== Rattus norvegicus Rnase4 – Ribonuclease 4 ==

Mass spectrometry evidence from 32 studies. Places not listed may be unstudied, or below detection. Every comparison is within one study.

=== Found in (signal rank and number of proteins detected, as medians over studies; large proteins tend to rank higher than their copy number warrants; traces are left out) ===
dorsal striatum  #39 of 66 (1 study)
hypothalamus  #50 of 77 (1 study)
urine  #320 of 1900 (1 study)
cerebrospinal fluid  #270 of 730 (2 studies, 130 to 410)
kidney  #1600 of 4000 (6 studies, 1200 to 2000)
kidney tubules  #2100 of 5900 (1 study)
PC12 cells  #2000 of 3600 (1 study)
lateral septum  #2100 of 3800 (1 study)
lung  #3000 of 7600 (2 studies, 2400 to 3500)
frontal cortex  #2400 of 4800 (1 study)
glomerulus  #2900 of 6200 (1 study)
liver  #2400 of 4100 (5 studies, 1500 to 2600)
hippocampus  #3300 of 6800 (4 studies, 810 to 5000)
spinal cord  #3400 of 6700 (2 studies, 3200 to 3500)
bone marrow mesenchymal stromal cells  #3700 of 7300 (1 study)
right atrium  #3500 of 5700 (1 study)
submandibular gland  #3200 of 4700 (1 study)
left atrium  #3600 of 5600 (1 study)
right ventricle  #3500 of 5300 (1 study)
neurointermediate lobe of pituitary  #4800 of 7400 (2 studies, 4200 to 5400)

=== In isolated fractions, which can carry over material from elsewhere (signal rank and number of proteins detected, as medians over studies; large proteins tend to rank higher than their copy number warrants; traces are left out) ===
C6 cells, culture medium  #110 of 630 (1 study)
primary hepatocytes, culture medium  #180 of 720 (1 study)

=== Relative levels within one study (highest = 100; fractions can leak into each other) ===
kidney 100, lung 67, skeletal muscle 29, testis 7

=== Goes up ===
3D spheroid culture vs 2D monolayer culture — primary cells from DMBA-induced mammary tumours of female Wistar rats, expanded in culture — 1.6-fold (n=5)

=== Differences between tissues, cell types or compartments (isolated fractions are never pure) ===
kidney vs lung — Rattus norvegicus — 5.7-fold higher (n=8, technical repeats)
lung vs kidney — Rattus norvegicus — 1.5-fold lower (n=4)
leg muscle vs kidney — Rattus norvegicus — 2.9-fold lower (n=4)
testis vs kidney — Rattus norvegicus — 11-fold lower (n=4)